Title: Histone acetyltransferase p300 (EP300), Homo sapiens (entries 1 to 223 of 446)

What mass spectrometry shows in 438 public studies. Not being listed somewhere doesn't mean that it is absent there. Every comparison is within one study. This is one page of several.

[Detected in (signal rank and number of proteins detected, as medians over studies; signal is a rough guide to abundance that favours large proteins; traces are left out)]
• cardiac organoids	no. 240 of 6600 (1 study)
• cancer cell lines	no. 500 of 7300 (1 study)
• hair shaft	no. 160 of 440 (1 study)
• D283 Med cells	no. 880 of 9600 (1 study)
• TEX cells	no. 840 of 6800 (1 study)
• NCI-H929 cells	no. 1100 of 8500 (1 study)
• HFFF2 cells (Homo sapiens with Human betaherpesvirus 5)	no. 970 of 6800 (1 study)
• OCI-Ly1 cells	no. 1200 of 7900 (1 study)
• JJN-3 cells	no. 1400 of 8400 (1 study)
• SK-MEL-239 cells	no. 1100 of 4700 (1 study)
• NCI-H2030 cells	no. 1300 of 6200 (1 study)
• SEM cells	no. 1500 of 8100 (1 study)
• LM2 cells	no. 1600 of 7400 (1 study)
• H9 embryonic stem cells	no. 1200 of 4600 (1 study)
• hESC-derived organoids	no. 1600 of 7200 (1 study)
• GSC456 glioblastoma stem cells	no. 1600 of 7000 (1 study)
• stem cell-derived cerebral organoids	no. 1400 of 5600 (1 study)
• MEL202 R625G-DEG cells	no. 1700 of 7900 (1 study)
• HFFF2 cells	no. 1600 of 6700 (1 study)
• JeKo-1 cells	no. 1500 of 5500 (1 study)
• CD34+ hematopoietic stem/progenitor cells	no. 1800 of 7000 (1 study)
• UM-UC-3 cells	no. 1600 of 5200 (1 study)
• Mast97 cells	no. 2100 of 8700 (1 study)
• MAST109 cells	no. 2100 of 8700 (1 study)
• BT-20 cells	no. 2100 of 8100 (1 study)
• ovarian clear cell carcinoma cells	no. 1800 of 6100 (1 study)
• MM.1S cells	no. 2000 of 6800 (5 studies, 1200 to 2700)
• choroid plexus organoids	no. 1900 of 6300 (1 study)
• naive pluripotent stem cells	no. 1600 of 4300 (1 study)
• HPAC cells	no. 2000 of 6100 (1 study)
• SW1990 cells	no. 2100 of 7000 (1 study)
• SK-MEL-28 cells	no. 2600 of 11000 (1 study)
• VCaP cells	no. 2200 of 7100 (1 study)
• embryonic stem cells	no. 2200 of 7200 (5 studies, 1500 to 3600)
• CD34+ bone marrow cells	no. 1700 of 4100 (1 study)
• HCCLM3 cells	no. 2000 of 5800 (1 study)
• VL-17A cells	no. 2100 of 6100 (1 study)
• T-ALL cells	no. 2300 of 7500 (1 study)
• RCC4 cells	no. 2200 of 6300 (1 study)
• Kasumi-1 cells	no. 1600 of 3600 (2 studies, 1400 to 1900)
• iPS cells	no. 1700 of 3800 (4 studies, 1400 to 4300)
• Merkel cell carcinoma xenograft tumor (Homo sapiens with Mus musculus)	no. 2900 of 11000 (1 study)
• pluripotent stem cells	no. 2100 of 5600 (1 study)
• Hs 578T cells	no. 2100 of 5500 (1 study)
• 451Lu cells	no. 1800 of 4000 (1 study)
• AML cells	no. 2200 of 6200 (2 studies, 1600 to 2900)
• TIG-3 cells	no. 2300 of 6700 (1 study)
• iPSC-derived midbrain progenitor cells	no. 2300 of 6700 (1 study)
• AsPC-1 cells	no. 2300 of 6700 (1 study)
• iPSC-derived cardiomyocytes	no. 2700 of 8600 (2 studies, 2600 to 2700)
• HFFF-TERT fibroblasts (Homo sapiens with Human betaherpesvirus 5)	no. 2600 of 7800 (1 study)
• NCI-H1568 cells	no. 2500 of 7200 (1 study)
• MDA-MB-468 cells	no. 2900 of 8800 (2 studies, 2600 to 3200)
• prostate cancer organoids	no. 2600 of 7100 (1 study)
• prostate cancer cells	no. 3000 of 9600 (1 study)
• iPSC-derived microglia	no. 2500 of 6500 (1 study)
• KM12 cells	no. 2500 of 6700 (1 study)
• KCNR cells	no. 2900 of 8700 (1 study)
• NCI-H660 cells	no. 3100 of 9500 (1 study)
• peripheral blood leukemia cells	no. 2400 of 5600 (2 studies, 2100 to 2700)
• iPSC-derived macrophages	no. 2700 of 7200 (2 studies, 2500 to 2900)
• KMS-34 cells	no. 2200 of 4700 (1 study)
• T2 cells	no. 2200 of 4700 (1 study)
• 1321N1 cells	no. 3400 of 11000 (1 study)
• HLE-B3 cells	no. 2200 of 4600 (1 study)
• OVCAR-8 cells	no. 2600 of 6300 (2 studies, 2500 to 2700)
• OPM-2 cells	no. 2900 of 8100 (1 study)
• SK-N-BE(2) cells (Homo sapiens with Human alphaherpesvirus 3)	no. 2500 of 5600 (1 study)
• THP-1 cells	no. 2600 of 6000 (9 studies, middle half 2000 to 3300)
• fibroblasts (Homo sapiens with Murine respirovirus)	no. 2900 of 7300 (1 study)
• lung tumor	no. 2800 of 6800 (2 studies, 2600 to 3000)
• SCaBER cells	no. 2500 of 5400 (1 study)
• Burkitt lymphoma tumor	no. 2400 of 4900 (1 study)
• LS180 cells	no. 3600 of 11000 (1 study)
• MD55A3 cells	no. 3000 of 7700 (1 study)
• LP-1 cells	no. 3100 of 8100 (1 study)
• Flp-In 293 cells	no. 3000 of 7700 (1 study)
• SNU-C5 cells (Homo sapiens with Escherichia coli)	no. 3300 of 9100 (1 study)
• SK-OV-3 cells	no. 2200 of 3900 (1 study)
• MIA PaCa-2 cells	no. 2900 of 7000 (3 studies, 1800 to 3900)
• SNU-C5 cells	no. 3100 of 8000 (1 study)
• peripheral blood mononuclear cells	no. 2800 of 6100 (2 studies, 2500 to 3100)
• induced pluripotent stem cells	no. 3100 of 7700 (15 studies, middle half 2200 to 3600)
• AC16 cells (Homo sapiens with Severe acute respiratory syndrome coronavirus 2)	no. 2400 of 4400 (1 study)
• gastric cancer cell lines	no. 3100 of 7500 (1 study)
• trophectoderm-like cells	no. 3400 of 8600 (1 study)
• HEK293T cells	no. 2900 of 6300 (23 studies, middle half 2500 to 3900)
• LNCaP cells	no. 3000 of 6700 (3 studies, 3000 to 3700)
• ARPE-19 cells	no. 3400 of 8300 (1 study)
• BE(2)-C cells	no. 3200 of 7400 (1 study)
• MO3.13 cells	no. 2100 of 3200 (1 study)
• low-grade serous ovarian carcinoma cell lines	no. 2800 of 5500 (1 study)
• colorectal cancer organoid cells	no. 2600 of 4700 (2 studies, 1800 to 3400)
• Calu-3 cells	no. 3200 of 7400 (1 study)
• SU.86.86 cells	no. 3400 of 7900 (1 study)
• kidney tubular epithelial cells	no. 3600 of 9200 (1 study)
• NT2-D1 cells	no. 2600 of 4800 (1 study)
• iPSC-derived neuronal cells	no. 3300 of 7600 (1 study)
• HMC3 cells	no. 3400 of 8100 (2 studies, 3000 to 3800)
• U2OS cells	no. 3100 of 6700 (11 studies, middle half 2700 to 4100)
• T47D cells	no. 2800 of 5200 (2 studies, 1100 to 4400)
• HFFF-TERT fibroblasts (Homo sapiens with human cytomegalovirus)	no. 3300 of 7300 (1 study)
• PANC-1 cells	no. 3400 of 7800 (3 studies, 1600 to 5400)
• Caco-2 cells	no. 3000 of 6000 (4 studies, 220 to 3400)
• SUM159PT cells	no. 3200 of 6800 (2 studies)
• kidney	no. 3100 of 6400 (1 study)
• differentiated neural progenitor cells	no. 3000 of 5900 (1 study)
• patient-derived glioblastoma cells	no. 2500 of 4100 (1 study)
• PeTa cells	no. 2400 of 3700 (1 study)
• RPTEC/TERT1 cells	no. 2500 of 4000 (1 study)
• THP-1 cells (Homo sapiens with Semliki Forest virus)	no. 2700 of 4900 (1 study)
• melanoma cells	no. 3400 of 7400 (1 study)
• COR-L24 cells	no. 3600 of 8500 (1 study)
• cerebral organoids	no. 3200 of 6800 (4 studies, 2800 to 4200)
• HEK293 cells	no. 3300 of 7100 (28 studies, middle half 2700 to 4000)
• AMO-1 cells	no. 2900 of 5300 (1 study)
• AML blasts	no. 2800 of 5000 (1 study)
• SK-MEL-2 cells	no. 3200 of 6600 (1 study)
• NALM-6 cells	no. 3600 of 8100 (1 study)
• iPSC-derived retinal pigment epithelium	no. 3500 of 7600 (1 study)
• K029A cells	no. 3300 of 6600 (1 study)
• BeWo b30 cells	no. 2600 of 4000 (1 study)
• peripheral blood AML blasts	no. 3100 of 5500 (1 study)
• K562 cells	no. 3500 of 7200 (12 studies, middle half 3200 to 3800)
• fibroblasts	no. 3500 of 7000 (2 studies, 2900 to 4100)
• KBM-7 cells	no. 3600 of 7500 (1 study)
• OE33 cells	no. 3100 of 5500 (1 study)
• fibroblasts (Homo sapiens with Human betaherpesvirus 5)	no. 3500 of 6900 (1 study)
• NB1 cells	no. 3800 of 8300 (2 studies, 2500 to 5200)
• HAP1 cells	no. 3600 of 7400 (6 studies, 2400 to 5000)
• THP-1 macrophages	no. 3100 of 5600 (3 studies, 3100 to 3600)
• embryoid bodies	no. 3600 of 7200 (1 study)
• NBL-S cells	no. 2700 of 3900 (1 study)
• OECM-1 cells	no. 3500 of 6700 (1 study)
• blood neutrophils	no. 2700 of 4100 (2 studies, 2000 to 3500)
• TT cells	no. 3900 of 8100 (1 study)
• monocytes	no. 2700 of 3900 (1 study)
• RPMI-8226 cells	no. 3400 of 6200 (2 studies, 2900 to 3900)
• glioma stem cells	no. 4000 of 8500 (2 studies, 3300 to 4600)
• HMy2.C1R cells	no. 3800 of 7700 (1 study)
• HEK293 Flp-In cells	no. 4000 of 8400 (1 study)
• mesenchymal stem cells	no. 3600 of 6900 (2 studies, 3100 to 4100)
• SK-N-BE(2) cells	no. 3500 of 6600 (2 studies, 2700 to 4300)
• HEK293T cells (Homo sapiens with Severe acute respiratory syndrome coronavirus 2)	no. 3100 of 5200 (1 study)
• tumor pericytes	no. 3300 of 5600 (1 study)
• A549-ACE2 cells	no. 3500 of 6300 (1 study)
• neural progenitor cells	no. 3800 of 7500 (2 studies)
• Hep3B2.1-7 cells	no. 3500 of 6600 (1 study)
• U937 cells	no. 2900 of 4400 (1 study)
• HEL cells	no. 3200 of 5500 (1 study)
• THP-1 macrophages (Homo sapiens with Vaccinia virus)	no. 3800 of 7200 (1 study)
• Huh7 cells (Homo sapiens with Severe acute respiratory syndrome coronavirus 2)	no. 3400 of 5900 (2 studies, 2600 to 4200)
• PC-3 cells	no. 3900 of 7600 (3 studies, 1900 to 4600)
• trophoblast stem cells	no. 2900 of 4400 (1 study)
• stem cell-derived islets	no. 3000 of 4700 (1 study)
• astrocytes (Homo sapiens with Human immunodeficiency virus 1 with Severe acute respiratory syndrome coronavirus 2)	no. 3300 of 5600 (1 study)
• neural stem cells	no. 4100 of 8400 (2 studies, 3400 to 4700)
• OV81.2 cells	no. 3800 of 7200 (1 study)
• skin tumor	no. 3600 of 6500 (1 study)
• iPSC-derived astrocytes (Homo sapiens with JC polyomavirus)	no. 3900 of 7600 (1 study)
• liver sinusoidal endothelial cells	no. 3700 of 6800 (1 study)
• breast tumor	no. 3100 of 4700 (2 studies, 3000 to 3200)
• medulloblastoma tumor	no. 4100 of 8300 (1 study)
• 293T cells	no. 3900 of 7600 (1 study)
• liver	no. 3200 of 5100 (1 study)
• A549 cells (Homo sapiens with Influenza A virus)	no. 4200 of 8800 (2 studies, 4200 to 4300)
• KYSE-270 cells	no. 4100 of 8300 (1 study)
• 293T cells (Homo sapiens with Severe acute respiratory syndrome coronavirus 2)	no. 4000 of 7600 (1 study)
• AC16 cells	no. 3700 of 6500 (2 studies, 2900 to 4500)
• Caco-2 cells (Homo sapiens with Severe acute respiratory syndrome coronavirus 2)	no. 3300 of 5200 (3 studies, 2600 to 3300)
• foreskin fibroblasts	no. 3900 of 7200 (1 study)
• A-498 cells	no. 3900 of 7400 (1 study)
• A549-ACE2 cells (Homo sapiens with Severe acute respiratory syndrome coronavirus 2)	no. 3700 of 6300 (1 study)
• HT-1080 cells	no. 4200 of 8500 (2 studies, 3500 to 4900)
• Ramos cells	no. 3500 of 5700 (2 studies, 2900 to 4100)
• Huh7 cells	no. 4000 of 7600 (5 studies, 1300 to 4900)
• germinal vesicle oocytes	no. 3600 of 6000 (1 study)
• astrocytes (Homo sapiens with Severe acute respiratory syndrome coronavirus 2)	no. 3500 of 5600 (1 study)
• medulloblastoma	no. 4100 of 7700 (2 studies, 4000 to 4100)
• monocyte-derived macrophages	no. 3500 of 5800 (3 studies, 3400 to 4000)
• iPSC-derived myoblasts	no. 3500 of 5700 (1 study)
• fibroblasts (Homo sapiens with human cytomegalovirus)	no. 3800 of 6600 (1 study)
• A673 cells	no. 3700 of 6300 (1 study)
• BT-474 cells	no. 4200 of 8000 (2 studies, 3300 to 5000)
• skin	no. 3500 of 5400 (1 study)
• Jurkat cells	no. 4000 of 7100 (10 studies, middle half 2500 to 4200)
• cultured cancer cells	no. 4300 of 8300 (1 study)
• MCF-7 cells	no. 4100 of 7600 (10 studies, middle half 3600 to 4900)
• A549 cells	no. 4000 of 7000 (14 studies, middle half 3700 to 4700)
• astrocytes	no. 3600 of 5600 (1 study)
• giant cell tumor of bone cells	no. 4000 of 7000 (1 study)
• GP2d cells	no. 3800 of 6200 (1 study)
• Calu-3 cells (Homo sapiens with Severe acute respiratory syndrome coronavirus 2)	no. 4100 of 7400 (2 studies, 3500 to 4700)
• SNU-423 cells	no. 3900 of 6600 (1 study)
• iPSC-derived neural cells	no. 4400 of 8300 (1 study)
• NCI-H1975 cells	no. 4300 of 7900 (1 study)
• 1BR3-hTERT cells	no. 4200 of 7400 (1 study)
• T-REx-293 cells	no. 4100 of 7100 (2 studies, 3300 to 4800)
• SW620 cells	no. 4000 of 6800 (3 studies, 3400 to 4400)
• cultured adipocytes	no. 3800 of 6000 (1 study)
• A549 cells (Homo sapiens with Simian adenovirus Y25 with Severe acute respiratory syndrome coronavirus 2)	no. 3900 of 6400 (1 study)
• KM12L4a cells	no. 3700 of 5600 (1 study)
• Ewing sarcoma cells	no. 4200 of 7300 (1 study)
• patient-derived tumoroids	no. 4000 of 6600 (1 study)
• pancreatic cancer cells	no. 4200 of 7000 (2 studies, 3000 to 5300)
• CD8+ CAR-T cells	no. 4000 of 6400 (1 study)
• MRC-5 cells (Homo sapiens with Simian adenovirus Y25 with Severe acute respiratory syndrome coronavirus 2)	no. 3800 of 5900 (1 study)
• HCT116 cells	no. 4600 of 8400 (4 studies, 4100 to 5600)
• pancreatic neuroendocrine neoplasm	no. 4200 of 7000 (1 study)
• articular chondrocytes	no. 4300 of 7200 (1 study)
• HaCaT cells (Homo sapiens with Human alphaherpesvirus 1)	no. 4100 of 6600 (1 study)
• HaCaT cells	no. 4600 of 8400 (3 studies, 3500 to 5200)
• MV4-11 cells	no. 4200 of 7000 (4 studies, 3700 to 5200)
• pancreatic islets	no. 4200 of 6900 (1 study)
• iPSC-derived neurons	no. 4200 of 6900 (3 studies, 2000 to 4300)
• MDA-MB-231 cells	no. 4300 of 7000 (7 studies, 1200 to 5900)
• iPSC-derived cardiac cells	no. 4200 of 6800 (1 study)
• EBC-1 cells	no. 4300 of 7100 (1 study)
• DKFZ-BT66 cells	no. 3900 of 5700 (1 study)
• Huh7 cells (Homo sapiens with SARS coronavirus)	no. 4100 of 6500 (1 study)
• induced neurons	no. 4500 of 7600 (3 studies, 3000 to 5300)
• MRC-5 cells	no. 3900 of 5900 (1 study)
• OVCAR-3 cells	no. 4800 of 8700 (2 studies, 4000 to 5600)